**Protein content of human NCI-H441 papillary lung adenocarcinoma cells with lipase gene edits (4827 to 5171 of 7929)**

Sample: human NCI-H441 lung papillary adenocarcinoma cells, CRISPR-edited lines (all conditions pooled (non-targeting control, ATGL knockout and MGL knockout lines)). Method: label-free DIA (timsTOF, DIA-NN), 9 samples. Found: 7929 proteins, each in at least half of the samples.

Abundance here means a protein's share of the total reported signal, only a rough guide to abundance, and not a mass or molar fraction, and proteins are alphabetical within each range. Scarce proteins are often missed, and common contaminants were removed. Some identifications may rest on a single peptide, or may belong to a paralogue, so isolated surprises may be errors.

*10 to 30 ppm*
ABCC4 (ATP-binding cassette sub-family C member 4)
ABHD5 (1-acylglycerol-3-phosphate O-acyltransferase ABHD5)
ACSF3 (Malonate--CoA ligase ACSF3, mitochondrial)
ADD3 (Gamma-adducin)
AGAP3 (Arf-GAP with GTPase, ANK repeat and PH domain-containing protein 3)
AGFG2 (Arf-GAP domain and FG repeat-containing protein 2)
AKT2 (RAC-beta serine/threonine-protein kinase)
ANKRD52 (Serine/threonine-protein phosphatase 6 regulatory ankyrin repeat subunit C)
ANTXR2 (Anthrax toxin receptor 2)
AP1S2 (AP-1 complex subunit sigma-2)
APEX2 (DNA-(apurinic or apyrimidinic site) endonuclease 2)
APTX (Aprataxin)
ARB2A (Cotranscriptional regulator ARB2A)
ARHGEF10 (Rho guanine nucleotide exchange factor 10)
ARID4B (AT-rich interactive domain-containing protein 4B)
ARIH2 (E3 ubiquitin-protein ligase ARIH2)
ARL2BP (ADP-ribosylation factor-like protein 2-binding protein)
ARMH3 (Armadillo-like helical domain-containing protein 3)
ASB9 (Ankyrin repeat and SOCS box protein 9)
ATG2B (Autophagy-related protein 2 homolog B)
ATP13A1 (Endoplasmic reticulum transmembrane helix translocase)
ATP5IF1 (ATPase inhibitor, mitochondrial)
ATRX (Transcriptional regulator ATRX)
B4GALT7 (Beta-1,4-galactosyltransferase 7)
BCAR3 (Breast cancer anti-estrogen resistance protein 3)
BCAS1 (Breast carcinoma-amplified sequence 1)
BCAS3 (BCAS3 microtubule associated cell migration factor)
BCR (Breakpoint cluster region protein)
BET1 (BET1 homolog)
BET1L (BET1-like protein)
BLTP2 (Bridge-like lipid transfer protein family member 2)
BMP2K (BMP-2-inducible protein kinase)
BPNT2 (Golgi-resident adenosine 3',5'-bisphosphate 3'-phosphatase)
BRD1 (Bromodomain-containing protein 1)
BRD8 (Bromodomain-containing protein 8)
BST2 (Bone marrow stromal antigen 2)
BTN2A1 (Butyrophilin subfamily 2 member A1)
C5orf22 (UPF0489 protein C5orf22)
CAPS (Calcyphosin)
CARNMT1 (Carnosine N-methyltransferase)
CCDC90B (Coiled-coil domain-containing protein 90B, mitochondrial)
CD58 (Lymphocyte function-associated antigen 3)
CDC20 (Cell division cycle protein 20 homolog)
CDC42BPG (Serine/threonine-protein kinase MRCK gamma)
CDC42EP3 (Cdc42 effector protein 3)
CDK5RAP1 (Mitochondrial tRNA methylthiotransferase CDK5RAP1)
CDK7 (Cyclin-dependent kinase 7)
CEBPD (CCAAT/enhancer-binding protein delta)
CELSR1 (Cadherin EGF LAG seven-pass G-type receptor 1)
CENPF (Centromere protein F)
CENPI (Centromere protein I)
CEP170B (Centrosomal protein of 170 kDa protein B)
CEP192 (Centrosomal protein of 192 kDa)
CEP43 (Centrosomal protein 43)
CEP97 (Centrosomal protein of 97 kDa)
CFH (Complement factor H)
CHCHD1 (Small ribosomal subunit protein mS37)
CHD7 (Chromodomain-helicase-DNA-binding protein 7)
CIR1 (Corepressor interacting with RBPJ 1)
CLIC2 (Chloride intracellular channel protein 2)
CLIC3 (Chloride intracellular channel protein 3)
CNOT6 (CCR4-NOT transcription complex subunit 6)
COL18A1 (Collagen alpha-1(XVIII) chain)
COMMD6 (COMM domain-containing protein 6)
COQ5 (2-methoxy-6-polyprenyl-1,4-benzoquinol methylase, mitochondrial)
COQ7 (NADPH-dependent 3-demethoxyubiquinone 3-hydroxylase, mitochondrial)
COX17 (Cytochrome c oxidase copper chaperone)
CSPP1 (Centrosome and spindle pole-associated protein 1)
CST3 (Cystatin-C)
CSTF2T (Cleavage stimulation factor subunit 2 tau variant)
DAXX (Death domain-associated protein 6)
DCP1A (mRNA-decapping enzyme 1A)
DDA1 (DET1- and DDB1-associated protein 1)
DENND3 (DENN domain-containing protein 3)
DGUOK (Deoxyguanosine kinase, mitochondrial)
DHRS1 (Dehydrogenase/reductase SDR family member 1)
DHX57 (Putative ATP-dependent RNA helicase DHX57)
DLGAP4 (Disks large-associated protein 4)
DNAJC21 (DnaJ homolog subfamily C member 21)
DOCK6 (Dedicator of cytokinesis protein 6)
DOP1B (Protein DOP1B)
DPH1 (2-(3-amino-3-carboxypropyl)histidine synthase subunit 1)
DTWD2 (tRNA-uridine aminocarboxypropyltransferase 2)
DUS3L (tRNA-dihydrouridine(47) synthase [NAD(P)(+)]-like)
DUSP6 (Dual specificity protein phosphatase 6)
EEF2K (Eukaryotic elongation factor 2 kinase)
EFR3A (Protein EFR3 homolog A)
EHMT1 (Histone-lysine N-methyltransferase EHMT1)
EIF4E2 (Eukaryotic translation initiation factor 4E type 2)
ELL (RNA polymerase II elongation factor ELL)
ELP2 (Elongator complex protein 2)
EMC10 (ER membrane protein complex subunit 10)
EPB41L2 (Band 4.1-like protein 2)
EPHA1 (Ephrin type-A receptor 1)
ERCC3 (General transcription and DNA repair factor IIH helicase/translocase subunit XPB)
EXD2 (Exonuclease 3'-5' domain-containing protein 2)
EZH2 (Histone-lysine N-methyltransferase EZH2)
F8A1 (40-kDa huntingtin-associated protein)
FAM120C (Constitutive coactivator of PPAR-gamma-like protein 2)
FAM234A (Protein FAM234A)
FAM83G (Protein FAM83G)
FANCD2 (Fanconi anemia group D2 protein)
FANCI (Fanconi anemia group I protein)
FHIP2B (FHF complex subunit HOOK-interacting protein 2B)
FIGNL1 (Fidgetin-like protein 1)
FKBP7 (Peptidyl-prolyl cis-trans isomerase FKBP7)
FKBPL (FK506-binding protein-like)
FLAD1 (FAD synthase)
FLYWCH2 (FLYWCH family member 2)
FMC1 (Protein FMC1 homolog)
FOXK2 (Forkhead box protein K2)
GCHFR (GTP cyclohydrolase 1 feedback regulatory protein)
GDAP2 (Ganglioside-induced differentiation-associated protein 2)
GGNBP2 (Gametogenetin-binding protein 2)
GOSR2 (Golgi SNAP receptor complex member 2)
GPR39 (G-protein coupled receptor 39)
HDAC7 (Histone deacetylase 7)
HEATR6 (HEAT repeat-containing protein 6)
HIP1 (Huntingtin-interacting protein 1)
HMCES (Abasic site processing protein HMCES)
HOMER3 (Homer protein homolog 3)
IBTK (Inhibitor of Bruton tyrosine kinase)
IFIT5 (Interferon-induced protein with tetratricopeptide repeats 5)
IFITM3 (Interferon-induced transmembrane protein 3)
INO80E (INO80 complex subunit E)
INTS15 (Integrator complex subunit 15)
IPO11 (Importin-11)
JAGN1 (Protein jagunal homolog 1)
KAT8 (Histone acetyltransferase KAT8)
KCMF1 (E3 ubiquitin-protein ligase KCMF1)
KIN (DNA/RNA-binding protein KIN17)
KLF3 (Krueppel-like factor 3)
KLF5 (Krueppel-like factor 5)
KMT2A (Histone-lysine N-methyltransferase 2A)
L3HYPDH (Trans-3-hydroxy-L-proline dehydratase)
LIAS (Lipoyl synthase, mitochondrial)
LIN9 (Protein lin-9 homolog)
LMAN2L (VIP36-like protein)
LRCH3 (DISP complex protein LRCH3)
MAB21L4 (Protein mab-21-like 4)
MAEA (E3 ubiquitin-protein transferase MAEA)
MANEA (Glycoprotein endo-alpha-1,2-mannosidase)
MANSC1 (MANSC domain-containing protein 1)
MAP2K6 (Dual specificity mitogen-activated protein kinase kinase 6)
MAP3K2 (Mitogen-activated protein kinase kinase kinase 2)
MAP3K6 (Mitogen-activated protein kinase kinase kinase 6)
MAP3K7 (Mitogen-activated protein kinase kinase kinase 7)
MAP4K5 (Mitogen-activated protein kinase kinase kinase kinase 5)
MAPK8 (Mitogen-activated protein kinase 8)
MARS2 (Methionine--tRNA ligase, mitochondrial)
MBIP (MAP3K12-binding inhibitory protein 1)
MBNL2 (Muscleblind-like protein 2)
MBP (Myelin basic protein)
MCUR1 (Mitochondrial calcium uniporter regulator 1)
MED27 (Mediator of RNA polymerase II transcription subunit 27)
MED29 (Mediator of RNA polymerase II transcription subunit 29)
MED8 (Mediator of RNA polymerase II transcription subunit 8)
MED9 (Mediator of RNA polymerase II transcription subunit 9)
MEF2D (Myocyte-specific enhancer factor 2D)
MELK (Maternal embryonic leucine zipper kinase)
MEST (Mesoderm-specific transcript homolog protein)
MFN2 (Mitofusin-2)
MICALL1 (MICAL-like protein 1)
MICU1 (Calcium uptake protein 1, mitochondrial)
MID1IP1 (Mid1-interacting protein 1)
MINDY3 (Ubiquitin carboxyl-terminal hydrolase MINDY-3)
MISP3 (Uncharacterized protein MISP3)
MKRN2 (E3 ubiquitin-protein ligase makorin-2)
MLF2 (Myeloid leukemia factor 2)
MMADHC (Cobalamin trafficking protein CblD)
MMP15 (Matrix metalloproteinase-15)
MMP24OS (Protein MMP24OS)
MOB2 (MOB kinase activator 2)
MOCS3 (Adenylyltransferase and sulfurtransferase MOCS3)
MPP1 (55 kDa erythrocyte membrane protein)
MROH1 (Maestro heat-like repeat-containing protein family member 1)
MRPL42 (Large ribosomal subunit protein mL42)
MSL1 (Male-specific lethal 1 homolog)
MSMO1 (Methylsterol monooxygenase 1)
MSRB2 (Methionine-R-sulfoxide reductase B2, mitochondrial)
MST1R (Macrophage-stimulating protein receptor)
MTG1 (Mitochondrial ribosome-associated GTPase 1)
MTMR14 (Phosphatidylinositol-3,5-bisphosphate 3-phosphatase MTMR14)
MYO9B (Unconventional myosin-IXb)
NADK (NAD kinase)
NAV2 (Neuron navigator 2)
NCBP2AS2 (Protein NCBP2AS2)
NECTIN1 (Nectin-1)
NEO1 (Neogenin)
NEPRO (Nucleolus and neural progenitor protein)
NISCH (Nischarin)
NKAP (NF-kappa-B-activating protein)
NME6 (Nucleoside diphosphate kinase 6)
NOA1 (Nitric oxide-associated protein 1)
NOPCHAP1 (NOP protein chaperone 1)
NR2F1/NR2F2 (COUP transcription factor 1)
NSMCE4A (Non-structural maintenance of chromosomes element 4 homolog A)
NT5C3A (Cytosolic 5'-nucleotidase 3A)
NUF2 (Kinetochore protein Nuf2)
OGFOD3 (2-oxoglutarate and iron-dependent oxygenase domain-containing protein 3)
OGFRL1 (Opioid growth factor receptor-like protein 1)
OSBPL11 (Oxysterol-binding protein-related protein 11)
P3H1 (Prolyl 3-hydroxylase 1)
P4HA2 (Prolyl 4-hydroxylase subunit alpha-2)
PARG (Poly(ADP-ribose) glycohydrolase)
PAXX (Protein PAXX)
PCMTD1 (Protein-L-isoaspartate O-methyltransferase domain-containing protein 1)
PDE5A (cGMP-specific 3',5'-cyclic phosphodiesterase)
PDSS2 (All trans-polyprenyl-diphosphate synthase PDSS2)
PHKA2 (Phosphorylase b kinase regulatory subunit alpha, liver isoform)
PIK3C2A (Phosphatidylinositol 4-phosphate 3-kinase C2 domain-containing subunit alpha)
PIK3R1 (Phosphatidylinositol 3-kinase regulatory subunit alpha)
PIK3R2 (Phosphatidylinositol 3-kinase regulatory subunit beta)
PITPNC1 (Cytoplasmic phosphatidylinositol transfer protein 1)
PKP4 (Plakophilin-4)
PLXNA1 (Plexin-A1)
PMS2P11 (Putative postmeiotic segregation increased 2-like protein 11)
POLE (DNA polymerase epsilon catalytic subunit A)
POLG (DNA polymerase subunit gamma-1)
POMGNT2 (Protein O-linked-mannose beta-1,4-N-acetylglucosaminyltransferase 2)
POP4 (Ribonuclease P protein subunit p29)
PPP2R2D (Serine/threonine-protein phosphatase 2A 55 kDa regulatory subunit B delta isoform)
PPP3CB (Serine/threonine-protein phosphatase 2B catalytic subunit beta isoform)
PPP4R3B (Serine/threonine-protein phosphatase 4 regulatory subunit 3B)
PPTC7 (Protein phosphatase PTC7 homolog)
PRXL2B (Prostamide/prostaglandin F synthase)
PSEN1 (Presenilin-1)
PSMB9 (Proteasome subunit beta type-9)
PTBP2 (Polypyrimidine tract-binding protein 2)
PTEN (Phosphatidylinositol 3,4,5-trisphosphate 3-phosphatase and dual-specificity protein phosphatase PTEN)
PTPN9 (Tyrosine-protein phosphatase non-receptor type 9)
PTPRE (Receptor-type tyrosine-protein phosphatase epsilon)
PTPRK (Receptor-type tyrosine-protein phosphatase kappa)
PTRH1 (Peptidyl-tRNA hydrolase)
PYGO2 (Pygopus homolog 2)
RABEP1 (Rab GTPase-binding effector protein 1)
RALBP1 (RalA-binding protein 1)
RALGAPA2 (Ral GTPase-activating protein subunit alpha-2)
RARS2 (Probable arginine--tRNA ligase, mitochondrial)
RB1CC1 (RB1-inducible coiled-coil protein 1)
RBBP6 (E3 ubiquitin-protein ligase RBBP6)
RBBP8NL (RBBP8 N-terminal-like protein)
RBM15B (Putative RNA-binding protein 15B)
RDH10 (Retinol dehydrogenase 10)
RFFL (E3 ubiquitin-protein ligase rififylin)
RGP1 (RAB6A-GEF complex partner protein 2)
RHBDD1 (Rhomboid-related protein 4)
RIN2 (Ras and Rab interactor 2)
RIOK1 (Serine/threonine-protein kinase RIO1)
RLF (Zinc finger protein Rlf)
RNGTT (mRNA-capping enzyme)
RNPC3 (RNA-binding region-containing protein 3)
RPF1 (Ribosome production factor 1)
RPP25 (Ribonuclease P protein subunit p25)
RPUSD3 (Mitochondrial mRNA pseudouridine synthase RPUSD3)
RRP7A (Ribosomal RNA-processing protein 7 homolog A)
RTL8C (Retrotransposon Gag-like protein 8C)
SAMD1 (Sterile alpha motif domain-containing protein 1)
SEC11C (Signal peptidase complex catalytic subunit SEC11C)
SGF29 (SAGA-associated factor 29)
SH2D3A (SH2 domain-containing protein 3A)
SIGIRR (Single Ig IL-1-related receptor)
SIGMAR1 (Sigma non-opioid intracellular receptor 1)
SIL1 (Nucleotide exchange factor SIL1)
SLC1A4 (Neutral amino acid transporter A)
SLC25A36 (Solute carrier family 25 member 36)
SLC37A4 (Glucose-6-phosphate exchanger SLC37A4)
SLX9 (Ribosome biogenesis protein SLX9 homolog)
SMAP (Small acidic protein)
SNX14 (Sorting nexin-14)
SNX33 (Sorting nexin-33)
SNX8 (Sorting nexin-8)
SOX2 (Transcription factor SOX-2)
SP3 (Transcription factor Sp3)
SPATS2 (Spermatogenesis-associated serine-rich protein 2)
SPC25 (Kinetochore protein Spc25)
SPICE1 (Spindle and centriole-associated protein 1)
SPRED1 (Sprouty-related, EVH1 domain-containing protein 1)
SRD5A3 (Polyprenal reductase)
SRGAP1 (SLIT-ROBO Rho GTPase-activating protein 1)
STX16 (Syntaxin-16)
SUCO (SUN domain-containing ossification factor)
SUPT3H (Transcription initiation protein SPT3 homolog)
SYK (Tyrosine-protein kinase SYK)
SYVN1 (E3 ubiquitin-protein ligase synoviolin)
TAF2 (Transcription initiation factor TFIID subunit 2)
TAF4 (Transcription initiation factor TFIID subunit 4)
TAF6L (TAF6-like RNA polymerase II p300/CBP-associated factor-associated factor 65 kDa subunit 6L)
TANC2 (Protein TANC2)
TBC1D10B (TBC1 domain family member 10B)
TBC1D22B (TBC1 domain family member 22B)
TCEAL1 (Transcription elongation factor A protein-like 1)
TEAD1 (Transcriptional enhancer factor TEF-1)
TFAP4 (Transcription factor AP-4)
THTPA (Thiamine-triphosphatase)
TIAM1 (Rho guanine nucleotide exchange factor TIAM1)
TIMM21 (Mitochondrial import inner membrane translocase subunit Tim21)
TMEM126B (Complex I assembly factor TMEM126B, mitochondrial)
TMEM168 (Transmembrane protein 168)
TMEM177 (Transmembrane protein 177)
TMEM259 (Membralin)
TMEM87B (Transmembrane protein 87B)
TNFRSF10A (Tumor necrosis factor receptor superfamily member 10A)
TPCN1 (Two pore channel protein 1)
TRAPPC6B (Trafficking protein particle complex subunit 6B)
TRIM11 (E3 ubiquitin-protein ligase TRIM11)
TRIM24 (Transcription intermediary factor 1-alpha)
TSSC4 (U5 small nuclear ribonucleoprotein TSSC4)
TTC39B (Tetratricopeptide repeat protein 39B)
TUT7 (Terminal uridylyltransferase 7)
TXN2 (Thioredoxin, mitochondrial)
TXNRD3 (Thioredoxin reductase 3)
TYW5 (tRNA wybutosine-synthesizing protein 5)
UBE2G1 (Ubiquitin-conjugating enzyme E2 G1)
UBN2 (Ubinuclein-2)
UBP1 (Upstream-binding protein 1)
UBR2 (E3 ubiquitin-protein ligase UBR2)
UHRF2 (E3 ubiquitin-protein ligase UHRF2)
USF1 (Upstream stimulatory factor 1)
UVRAG (UV radiation resistance-associated gene protein)
VARS2 (Valine--tRNA ligase, mitochondrial)
VHL (von Hippel-Lindau disease tumor suppressor)
VMA12 (Vacuolar ATPase assembly protein VMA12)
VSTM2L (V-set and transmembrane domain-containing protein 2-like protein)
WDFY1 (WD repeat and FYVE domain-containing protein 1)
WDR54 (WD repeat-containing protein 54)
WDR76 (WD repeat-containing protein 76)
WFDC2 (WAP four-disulfide core domain protein 2)
WIPI2 (WD repeat domain phosphoinositide-interacting protein 2)
XRCC3 (DNA repair protein XRCC3)
ZC3H13 (Zinc finger CCCH domain-containing protein 13)
ZC3HAV1L (Zinc finger CCCH-type antiviral protein 1-like)
ZCCHC4 (rRNA N(6)-adenosine-methyltransferase ZCCHC4)
ZCCHC9 (Zinc finger CCHC domain-containing protein 9)
ZFAND5 (AN1-type zinc finger protein 5)
ZFP91 (E3 ubiquitin-protein ligase ZFP91)
ZFYVE16 (Zinc finger FYVE domain-containing protein 16)
ZHX2 (Zinc fingers and homeoboxes protein 2)
ZMYM2 (Zinc finger MYM-type protein 2)
ZMYM3 (Zinc finger MYM-type protein 3)
ZNF768 (Zinc finger protein 768)
ZNHIT6 (Box C/D snoRNA protein 1)
ZNRF2 (E3 ubiquitin-protein ligase ZNRF2)
ZWINT (Outer kinetochore KNL1 complex subunit ZWINT)
ZYG11B (Protein zyg-11 homolog B)